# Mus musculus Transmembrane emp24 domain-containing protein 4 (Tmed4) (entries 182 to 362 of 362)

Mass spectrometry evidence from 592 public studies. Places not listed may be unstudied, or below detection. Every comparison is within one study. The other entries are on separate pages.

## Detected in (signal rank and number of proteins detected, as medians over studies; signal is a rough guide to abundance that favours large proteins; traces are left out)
femur; rank 2300 of 6200 (1 study)
immortalized bone marrow-derived macrophages; rank 2200 of 5700 (2 studies, 1700 to 2800)
KP-1 cells; rank 1800 of 3600 (1 study)
gastrocnemius muscle; rank 1800 of 3400 (5 studies, 920 to 2300)
T cells; rank 2500 of 6800 (2 studies, 2200 to 2800)
LM3 cells; rank 2300 of 5800 (1 study)
bone marrow-derived macrophages (Mus musculus with Mycobacterium avium); rank 1400 of 2100 (1 study)
cortical thymic epithelial cells; rank 1600 of 2900 (1 study)
muscle; rank 1800 of 3500 (1 study)
hippocampal neurons; rank 2600 of 7300 (2 studies, 2100 to 3100)
spleen; rank 2600 of 7500 (9 studies, middle half 2500 to 2700)
N9 microglia; rank 2400 of 6300 (1 study)
colon (Mus musculus with Citrobacter rodentium); rank 2100 of 4700 (1 study)
immortalized macrophages; rank 2200 of 4900 (1 study)
MH22a cells; rank 2500 of 6300 (1 study)
skin fibroblasts; rank 2300 of 5400 (1 study)
pelvis; rank 2500 of 6100 (1 study)
morula; rank 2100 of 4300 (2 studies, 1900 to 2300)
abscess interface (Mus musculus with Staphylococcus aureus); rank 1500 of 2200 (1 study)
aortic root; rank 1600 of 2400 (1 study)
lens; rank 1800 of 3100 (2 studies, 1500 to 2000)
lung neutrophils; rank 2000 of 3800 (1 study)
spinal cord neural stem cells; rank 2400 of 5400 (1 study)
calvaria; rank 2200 of 4600 (1 study)
head; rank 2500 of 5800 (1 study)
liver endothelial cells; rank 2100 of 4100 (1 study)
late 1-cell embryo; rank 2400 of 5200 (2 studies, 2200 to 2600)
tail tendon; rank 1600 of 2300 (1 study)
natural killer cells; rank 2300 of 4600 (1 study)
CLU177 cells; rank 2100 of 4100 (1 study)
late 2-cell embryo; rank 2400 of 5200 (2 studies, 2300 to 2500)
brain; rank 2600 of 6000 (25 studies, middle half 2100 to 3600)
colon epithelial cells; rank 2300 of 4700 (5 studies, 480 to 3000)
muscle-tendon junction; rank 2000 of 3400 (1 study)
mini-oocytes; rank 2700 of 6000 (1 study)
cecum; rank 2200 of 4200 (1 study)
MII oocytes; rank 2500 of 5200 (2 studies, 2400 to 2600)
cortico-hippocampal neurons; rank 2100 of 3800 (1 study)
MutuDC cells; rank 2800 of 6400 (1 study)
heart infarct border zone; rank 1900 of 2900 (1 study)
hippocampus; rank 2800 of 6300 (16 studies, middle half 2600 to 3800)
oocytes and preimplantation embryos; rank 1800 of 2600 (1 study)
Th2 cells; rank 3000 of 7100 (1 study)
AML cells; rank 2700 of 5600 (1 study)
CD8+ T cells; rank 3000 of 6800 (9 studies, middle half 2400 to 3900)
spermatogonia; rank 2800 of 5900 (2 studies, 2600 to 2900)
NSC-34 cells; rank 2900 of 6300 (1 study)
forepaw; rank 2200 of 3500 (1 study)
KPK cells; rank 2200 of 3700 (1 study)
B16-F10 cells; rank 3200 of 7400 (1 study)
back skin; rank 2200 of 3600 (1 study)
bone marrow neutrophils; rank 2400 of 4100 (2 studies)
striatum; rank 3200 of 7200 (4 studies, 2300 to 5100)
blood basophils; rank 2300 of 3700 (1 study)
osteoclasts; rank 2200 of 3400 (1 study)
embryo; rank 2800 of 5400 (2 studies, 2400 to 3300)
bone marrow monocytes; rank 2500 of 4100 (1 study)
cerebral cortex; rank 3200 of 6700 (8 studies, middle half 2400 to 3600)
embryonic stem cells; rank 3000 of 5700 (9 studies, middle half 2400 to 3700)
NCU10K cells; rank 2400 of 3600 (1 study)
cytotoxic T cells; rank 3200 of 6700 (4 studies, 2500 to 3800)
posterior presomitic mesoderm; rank 3400 of 7400 (1 study)
leukemia stem cells; rank 3100 of 6100 (2 studies, 2500 to 3700)
iKras PDAC cells; rank 2900 of 5100 (1 study)
bone marrow; rank 3200 of 6200 (3 studies, 1800 to 3700)
blood progenitor cells; rank 3700 of 8300 (1 study)
embryo head; rank 3500 of 7400 (1 study)
anterior presomitic mesoderm; rank 3600 of 7500 (1 study)
blood myeloid cells; rank 3200 of 6000 (1 study)
somites; rank 3700 of 7500 (1 study)
retinal progenitor cells; rank 2900 of 4700 (1 study)
CGR8 cells; rank 3300 of 6000 (1 study)
prefrontal cortex; rank 3200 of 5600 (4 studies, 2400 to 3900)
kidney medullary cells; rank 2800 of 4200 (1 study)
Ba/F3 cells; rank 3200 of 5300 (2 studies, 2500 to 3900)
cultured hippocampal neurons; rank 2900 of 4400 (1 study)
diaphragm; rank 3500 of 6100 (1 study)
lymph node T cells; rank 3900 of 7000 (1 study)
gastruloids; rank 3500 of 5500 (1 study)
corpus callosum; rank 3500 of 5100 (2 studies, 3100 to 4000)
γδT17 cells; rank 4000 of 6100 (1 study)
activated B cells; rank 4700 of 7800 (2 studies, 4100 to 5400)
pluripotent stem cells; rank 4700 of 7000 (1 study)

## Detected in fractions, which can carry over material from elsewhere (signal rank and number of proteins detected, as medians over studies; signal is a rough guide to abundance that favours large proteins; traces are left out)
adipocytes, extracellular vesicles; rank 53 of 1800 (1 study)
prostate dorsolateral lobe, extracellular matrix; rank 170 of 1200 (1 study)
small intestinal epithelial cells, membranes; rank 460 of 6400 (1 study)
brown adipose tissue, mitochondria; rank 220 of 1500 (1 study)
mesothelial cells, membranes; rank 450 of 6000 (1 study)
brain, extracellular vesicles; rank 400 of 2900 (2 studies, 320 to 480)
lung, extracellular vesicles; rank 400 of 2600 (1 study)
intestine, integral membranes; rank 360 of 1900 (1 study)
bone marrow, membranes; rank 870 of 8500 (1 study)
C2C12 cells, nucleus; rank 750 of 5800 (1 study)
GT1-7 cells, light organelle pellet; rank 590 of 3500 (1 study)
GT1-7 cells, mitochondria; rank 620 of 3400 (1 study)
gonadal white adipocytes, culture medium; rank 870 of 6900 (1 study)
neocortex, polysomes; rank 510 of 2000 (1 study)
kidney, nuclear extract; rank 1100 of 7200 (1 study)
brain microvessels, microvascular fragments; rank 1200 of 9100 (1 study)
heart left ventricle, soluble fraction; rank 830 of 3800 (1 study)
spleen, integral membranes; rank 660 of 2200 (1 study)
liver, post-nuclear supernatant; rank 900 of 3800 (1 study)
retina, membranes; rank 950 of 4200 (1 study)
liver, cytoplasm; rank 1300 of 6600 (1 study)
C2C12 cells, cytoplasm; rank 1400 of 6900 (1 study)
embryonic fibroblasts, membranes; rank 1000 of 3700 (1 study)
liver, membranes; rank 1000 of 3500 (1 study)
liver, nuclear extract; rank 1600 of 6500 (1 study)
lung, nuclear extract; rank 1700 of 7400 (1 study)
cortical neuron soma, soma; rank 1700 of 5800 (1 study)
hippocampus, synaptosomes; rank 2300 of 8100 (1 study)

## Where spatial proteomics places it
endoplasmic reticulum and golgi apparatus; E14TG2a cells
endoplasmic reticulum-golgi intermediate compartment and cis-golgi; cortical neurons

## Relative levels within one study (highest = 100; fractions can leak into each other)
right atrium 100, left atrium 96, right ventricle 56, left ventricle 28
podocytes 100, glomerular endothelial cells 47, mesangial cells 38
kidney 100, liver 96, brain 51
kidney 100, lung 74, thymus 10, spleen 7
tendon 100, muscle-tendon junction 28, skeletal muscle 9
cultured microglia 100, BV-2 cells 47, microglia 28
kidney 100, liver 96, brain 35
subcutaneous white adipose tissue 100, gonadal adipose tissue 96, stomach 86, small intestine 81, down to brain 22
dorsal root ganglion 100, sciatic nerve 48, dorsal spinal cord 40, paw skin 36
fractions of neural stem cells: nucleus 100, whole 83, cytosol 33
fractions of 4T1 cells: 2800 g pellet 100, motile vesicles 62, large extracellular vesicles 27, blebbisomes 27, down to small extracellular vesicles 9

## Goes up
angiotensin II infusion vs saline, in aorta segments of adult male Ldlr-/- mice: 2.5-fold (n=48)
activated vs naive, in primary B cells from mouse lymph nodes: 1.9-fold (n=3)
anti-IgM + IL-4 (40 h) vs naive, in B cells purified from lymph nodes of adult C57BL/6 mice: 1.6-fold (n=3)
CD3/CD28 activation for 24 h vs non-stimulated, empty vector, in primary CD4+ T cells from mice transduced with an empty vector: 1.6-fold (n=4)
CD3/CD28 activation for 48 h vs non-stimulated, empty vector, in primary CD4+ T cells from mice transduced with an empty vector: 1.7-fold (n=4)
120 h vs 0 h, in mouse embryonic stem cell-derived gastruloids: 1.7-fold (n=3)
heterozygous Chchd10 mutant knock-in vs wild type, in heart tissue of mice: 1.4-fold (n=4)
cardiac-specific Cox10 knockout vs wild type, in heart of young mice: 1.5-fold (n=5)
differentiated enterocyte-like state (Wnt inhibition with IWP-2) vs crypt-like state (Wnt stimulation with CHIR99021), in mini-gut organoids grown from mouse Lgr5+ intestinal stem cells in Matrigel: 2-fold (n=3)
differentiated (Wnt inhibition, IWP-2) vs crypt-like (Wnt stimulation, CHIR99021), in mini-gut organoids grown in Matrigel from mouse Lgr5+ intestinal stem cells: 2-fold (n=3)
Foxn1 overexpression vs GFP control, both in normoxia, in cultured mouse keratinocytes co-cultured with dermal fibroblasts: 1.6-fold
Foxn1 overexpression vs GFP control, both in hypoxia, in cultured mouse keratinocytes co-cultured with dermal fibroblasts: 1.6-fold
DEN-induced tumor vs saline-treated liver, in mitochondria isolated from liver of adult C3H/HeJ mice: 2-fold (n=8)
DEN-induced tumor vs nontumor tissue of DEN-treated mice, in mitochondria isolated from liver of adult C3H/HeJ mice: 2.3-fold (n=9)
hepatocyte-specific Atg7 knockout vs control, in cytoplasmic fraction of livers from 3-month-old C57BL/6 mice: 1.7-fold
hepatocyte Atg7 knockout with p62 S351A vs control, in cytoplasmic fraction of livers from 3-month-old C57BL/6 mice: 1.5-fold
day 21 vs day 7 of osteogenic differentiation, in matrix vesicles isolated from extracellular matrix of MC3T3-E1 mouse osteoblast cultures: 3.5-fold (n=3)
APP NL-G-F knock-in vs wild type, 12 months old, in CD11b-positive microglia isolated from cerebrum of mice: 2.1-fold (n=3)
beta-cell Atg7 knockout vs littermate control, in islets of Langerhans from young adult mice: 1.6-fold (n=3)
24 h 2D culture of primary hepatocytes vs whole liver, in primary hepatocytes isolated from liver of adult male C57BL/6NTac mice and 2D-cultured vs liver of adult male C57BL/6NTac mice: 3.2-fold (n=8)
Ube2h conditional knockout (Vav1-Cre) vs wild type, in sorted blood reticulocytes of mice: 1.4-fold (n=3)
early pachytene vs zygotene spermatocytes, in sorted male germ cells from mouse testis: 1.7-fold (n=3)
exercise training vs sedentary, in triceps muscle of mice: 2.3-fold (n=5)

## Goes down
MYCi361 vs untreated, both activated, in primary B cells from mouse lymph nodes: 5.4-fold (n=3)
midostaurin (100 nM, 24 h) vs untreated, in subcellular fractions of mouse Ba/F3 cells expressing FLT3-ITD in the juxtamembrane domain: 2-fold (n=3)
Emc3 knockout vs floxed control, in brown adipose tissue of mice: 1.6-fold (n=3)
sorafenib vs DMSO, in C2C12 mouse myotubes: quantified only in DMSO control (n=3)
Citrobacter rodentium infection (14 days) vs uninfected, in epithelial Dhps-deleted mice, in isolated colonic epithelial cells of mice: 2-fold (n=3)
unilateral ureteral obstruction vs sham operation, in kidney of adult mice: 1.8-fold (n=5)
postnatal day 30 vs postnatal day 1, wild type, in whole lenses of postnatal day 30 C57BL/6J mice vs whole lenses of postnatal day 1 C57BL/6J mice: 1.5-fold (n=3)
4F mini-oocytes (day 21) vs in vivo fully grown oocytes, in oocyte-like cells (mini-oocytes) induced in culture from mouse embryonic stem cells vs fully grown oocytes collected from ovaries of mice: 2.2-fold (n=3)
postnatal day 5 vs day 2, in oocytes isolated from mouse ovaries: 1.6-fold (n=6)
smooth muscle-specific LRP1 knockout vs wild type, in superior mesenteric artery of 14-week-old mice: 1.6-fold (n=4)

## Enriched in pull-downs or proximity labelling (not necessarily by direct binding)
LysoTag (L+) lysosome IP vs control (L-) IP, in lysosome immunoprecipitates from liver of adult mice: 64-fold (n=3)
B2 SINE 5' fragment RNA pull-down vs biotin-only pull-down, in sciatic nerve axoplasm of mice, pulled down with biotinylated RNA: 2.9-fold (n=3)

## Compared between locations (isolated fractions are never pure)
MoVes vs small EVs, in extracellular vesicles from mouse 4T1 breast cancer cells: 7.3-fold higher (n=3)
MoVes vs large EVs, in extracellular vesicles from mouse 4T1 breast cancer cells: 2-fold higher (n=3)
brain capillary fraction vs whole brain lysate, in Mus musculus: 3.2-fold higher (n=4)
isolated brain endothelial cells vs full brain tissue, in Mus musculus: 6.3-fold higher (n=4)
cerebellum vs frontal cortex, in Mus musculus: 1.5-fold higher (n=8)
distal vs proximal colon epithelium, in Mus musculus: 1.6-fold lower (n=4)
dorsal spinal cord vs dorsal root ganglia, in Mus musculus: 2.4-fold lower (n=6)
BFP-positive vs reporter-negative cells, in FACS-sorted cells from mouse embryonic stem cell-derived gastruloids: 1.7-fold lower (n=3)
kidney vs brain, in Mus musculus: 1.9-fold higher (n=2)
kidney vs brain, in Mus musculus: 2.8-fold higher (n=2)
kidney vs liver, ZT4, in Mus musculus nuclear extract: 1.7-fold higher (n=3)
kidney vs liver, ZT7, in Mus musculus nuclear extract: 1.9-fold higher (n=3)
left atrium vs left ventricle, in heart tissue of mice: 2.7-fold higher (n=3)
liver vs brain, in Mus musculus: 1.9-fold higher (n=2)
liver vs brain, in Mus musculus: 2.7-fold higher (n=2)
nucleus vs cytosol, in mouse neural stem cells: 2.4-fold higher (n=4)
pDC vs cDC1, in Mus musculus: 1.7-fold higher (n=4)
pDC vs cDC2, in Mus musculus: 1.8-fold higher (n=4)
podocytes vs endothelial cells, in Mus musculus: 2.1-fold higher (n=5)
right atrium vs right ventricle, in heart tissue of mice: 1.7-fold higher (n=3)
tendon vs central muscle, in soleus muscle of mice, dissected into parts: 11-fold higher (n=4)
tendon vs muscle-tendon junction, in soleus muscle of mice, dissected into parts: 3.4-fold higher (n=4)